**PCDHB2 Protocadherin beta-2, Homo sapiens**

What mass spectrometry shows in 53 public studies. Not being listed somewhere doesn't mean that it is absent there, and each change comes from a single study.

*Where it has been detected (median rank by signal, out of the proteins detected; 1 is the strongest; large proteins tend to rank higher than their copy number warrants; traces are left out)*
- iPSC-derived neurons  #2400 of 6600 (3 studies, 2300 to 4000)
- induced neurons  #2900 of 6700 (4 studies, 970 to 5300)
- COR-L24 cells  #3300 of 8500 (1 study)
- lentoid bodies  #3700 of 8700 (1 study)
- cerebral organoids  #3400 of 7500 (3 studies, 2900 to 3600)
- melanoma  #3400 of 7300 (1 study)
- BT-549 cells  #3400 of 7200 (2 studies, 3200 to 3500)
- iPSC-derived cardioids  #2800 of 4600 (1 study)
- cortical organoids  #3100 of 5500 (2 studies, 2800 to 3500)
- LPS141 cells  #4000 of 8200 (1 study)
- SK-MEL-147 cells  #4000 of 8000 (1 study)
- iPSC-derived astrocytes  #3800 of 6900 (2 studies, 3600 to 3900)
- prostate cancer cells  #4600 of 9600 (1 study)
- MCF7 cells  #4000 of 7300 (2 studies)
- BLM cells  #4100 of 7700 (1 study)
- cardiac organoids  #3400 of 5200 (2 studies, 2500 to 4400)
- K562 cells  #4100 of 7500 (1 study)
- A431 cells  #4400 of 7900 (1 study)
- NCI-H2030 cells  #4400 of 7900 (1 study)
- TT cells  #4500 of 8100 (1 study)
- T47D cells  #4100 of 6900 (1 study)
- DKFZ-BT40 cells  #3800 of 5600 (1 study)
- iPSC-derived endothelial cells  #4200 of 6700 (1 study)
- induced pluripotent stem cells  #4600 of 8000 (3 studies, 1300 to 5200)
- Huh7 cells  #5100 of 9800 (3 studies, 2100 to 7500)
- NCI-H1975 cells  #4700 of 7900 (1 study)
- SK-MEL-2 cells  #4800 of 8000 (1 study)
- MDA-MB-231 cells  #4600 of 7000 (1 study)
- Ewing sarcoma cells  #4700 of 7300 (1 study)
- iPSC-derived neural cells  #5000 of 8300 (1 study)
- iPSC-derived cardiomyocytes  #5200 of 8800 (2 studies, 4500 to 5900)
- embryoid bodies  #5500 of 9000 (1 study)
- iPSC-derived dopaminergic neurons  #5400 of 8800 (1 study)
- U2OS cells  #5300 of 8000 (1 study)
- colorectal tumor  #5900 of 10000 (1 study)
- foreskin fibroblasts  #5700 of 9000 (1 study)
- embryonic stem cells  #5900 of 9000 (1 study)

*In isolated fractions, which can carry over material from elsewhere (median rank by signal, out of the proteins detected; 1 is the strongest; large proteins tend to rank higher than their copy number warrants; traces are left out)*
- LNCaP cells, extracellular vesicles  #1000 of 3800 (1 study)

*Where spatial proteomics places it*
- plasma membrane  iNeurons

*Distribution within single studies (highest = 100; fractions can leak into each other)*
- thyroid cancer cells 100, central nervous system cancer cell lines 53, breast cancer cell lines 52, bone cancer cell lines 48, down to autonomic ganglia cancer cell lines 13
- HCC1187 cells 100, BT-549 cells 76, HCC1569 cells 57, HCC1937 cells 57, down to LCC2 cells 26
- HCC2157 cells 100, BT-549 cells 72, SUM185PE cells 54, MDA-MB-468 cells 53, down to MDA-MB-231 cells 28
- COR-L24 cells 100, TT cells 46, KYSE-270 cells 4

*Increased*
- human 22Rv1 prostate cancer cells | long-term zinc treatment vs untreated | 7.8x (n=3)
- 10-week cortical organoids differentiated from human induced pluripotent stem cells vs human induced pluripotent stem cells (UCLiOO017-A-1 line) | cortical organoids (IDMA medium) vs undifferentiated iPSCs | 4.5x (n=3)
- human neural stem cells differentiated in culture for 14 days vs human neural stem cells in culture | 14 days of differentiation (PBS) vs undifferentiated | 1.8x (n=3)
- human Hep3B hepatoma cells with endogenous PNPLA3 (HiBiT-tagged) | PNPLA3-I148M vs wild-type PNPLA3 | 1.4x (n=8)
- human Huh7 hepatoma cells | 10 mM FAC vs untreated | 2.1x (n=4)
- human Huh7 hepatoma cells | 10 mM FAC with copper vs untreated | 1.9x (n=4)
- human hiPSC-derived Ngn2-induced neurons vs human hiPSCs | Ngn2-induced neurons (18 days) vs hiPSCs | 4.8x (n=2)
- H9 human embryonic stem cells differentiating into induced neurons by NGN2 induction | day 1 vs day 0 of neuronal differentiation | 1.4x (n=2)
- H9 human embryonic stem cells differentiating into induced neurons by NGN2 induction | day 6 vs day 0 of neuronal differentiation | 1.4x (n=2)
- H9 human embryonic stem cells differentiating into induced neurons by NGN2 induction | day 8 vs day 0 of neuronal differentiation | 1.7x (n=2)
- H9 human embryonic stem cells differentiating into induced neurons by NGN2 induction | day 10 vs day 0 of neuronal differentiation | 2x (n=2)
- H9 human embryonic stem cells differentiating into induced neurons by NGN2 induction | day 12 vs day 0 of neuronal differentiation | 2.3x (n=2)
- human iPSC-derived cells carrying doxycycline-inducible NGN2, cultured feeder-free | day 7 of neuronal induction vs undifferentiated iPSCs | 2.4x (n=3)
- human iPSC-derived cells carrying doxycycline-inducible NGN2, cultured feeder-free | day 14 of neuronal induction vs undifferentiated iPSCs | 5.4x (n=3)
- decellularized extracellular matrix deposited by iPSC-derived cardiac fibroblasts | pro-fibrotic conditions (no bFGF, higher seeding density) vs control (bFGF) | 3.8x (n=3)
- human KOLF2.1J iPSCs differentiated into neurons in culture | day 3 of neuronal differentiation vs undifferentiated iPSCs | 1.6x (n=5)
- human KOLF2.1J iPSCs differentiated into neurons in culture | day 7 of neuronal differentiation vs undifferentiated iPSCs | 4.8x (n=5)
- human KOLF2.1J iPSCs differentiated into neurons in culture | day 10 of neuronal differentiation vs undifferentiated iPSCs | 4.2x (n=5)
- human KOLF2.1J iPSCs differentiated into neurons in culture | day 14 of neuronal differentiation vs undifferentiated iPSCs | 6.3x (n=5); this study has 2 more such comparisons
- human LUHMES cells differentiated towards neurons in culture | day 15 of differentiation vs day 0, wild type | quantified only in WT day 15 (n=3)
- early-stage non-small cell lung cancer tumours | large cell neuroendocrine carcinoma vs adenocarcinoma | 1.4x (n=10)

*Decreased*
- induced hepatocytes differentiated from human iPSCs in culture vs human induced pluripotent stem cells | induced hepatocytes vs iPSCs, both control | quantified only in iPSC control (n=5)
- serum-free culture medium of human MDA-MB-231 breast cancer cells | palbociclib (7 days) vs DMSO | 1.5x (n=3)
- human induced pluripotent stem cell-derived retinal pigment epithelium monolayers | 48 h after enzymatic dissociation vs undissociated monolayer | 1.3x (n=3)

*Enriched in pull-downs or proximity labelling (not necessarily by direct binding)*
- streptavidin pull-downs of newly synthesized extracellular matrix proteins from human NCI-H358 lung carcinoma cell tumoroids | Ac4GalNAz-labelled pull-down vs vehicle (DMSO) pull-down | quantified only in tumoroid Ac4GalNAz (n=4)
- streptavidin pull-downs from patient-derived glioblastoma culture U3017MG | surface-biotinylated capture vs control capture, hypoxia | 7x (n=3)

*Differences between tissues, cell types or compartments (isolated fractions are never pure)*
- Homo sapiens | HLE cells vs PH5CH hepatocytes | quantified only in HLE (n=3)